Title: Calmin (Clmn) in Rattus norvegicus [A0A8I5ZQ75]

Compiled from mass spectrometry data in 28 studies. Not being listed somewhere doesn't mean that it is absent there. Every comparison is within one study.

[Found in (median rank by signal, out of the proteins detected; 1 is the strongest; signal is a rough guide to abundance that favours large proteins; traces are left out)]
spermatids: rank 840 of 4200 (1 study)
spermatocytes: rank 1200 of 4300 (1 study)
kidney tubules: rank 1800 of 5900 (1 study)
kidney: rank 2100 of 7300 (3 studies, 1900 to 2200)
hippocampus: rank 2200 of 6800 (4 studies, 1700 to 3100)
testis: rank 1800 of 4400 (2 studies, 1700 to 1900)
frontal cortex: rank 2200 of 5800 (2 studies, 1700 to 2800)
liver: rank 2000 of 3700 (7 studies, 990 to 2500)
cerebellum molecular layer: rank 2400 of 5100 (1 study)
glomerulus: rank 3000 of 6200 (1 study)
cerebral cortex: rank 2500 of 3900 (1 study)
neurointermediate lobe of pituitary: rank 3600 of 7300 (2 studies, 3500 to 3700)
cerebellar white matter: rank 3000 of 4900 (1 study)
spinal cord: rank 3600 of 6900 (2 studies, 3400 to 3800)
medial amygdala: rank 3000 of 4500 (1 study)
nucleus accumbens: rank 3600 of 5900 (2 studies, 3200 to 4100)
INS-1E cells: rank 4900 of 10000 (1 study)
cultured neuronal cells: rank 4100 of 6300 (1 study)

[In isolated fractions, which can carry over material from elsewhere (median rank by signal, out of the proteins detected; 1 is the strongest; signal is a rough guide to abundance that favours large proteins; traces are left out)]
cultured neuronal cells, culture medium: rank 220 of 2900 (1 study)
frontal cortex, synaptosomes: rank 1400 of 6700 (1 study)
INS-1E cells, nucleus: rank 1800 of 9300 (1 study)

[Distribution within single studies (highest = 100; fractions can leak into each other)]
testis 100, kidney 87
fractions of INS-1E cells: nucleus 100, membranes 25, whole 17, cytoplasm 3

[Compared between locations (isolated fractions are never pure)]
cytoplasm vs total lysate [Rattus norvegicus INS-1E cells]: 7.5x lower (n=3)
nucleus vs total lysate [Rattus norvegicus INS-1E cells]: 5.5x higher (n=3)
tubules vs glomeruli, after ex vivo perifusion [Rattus norvegicus]: 3.1x higher (n=3)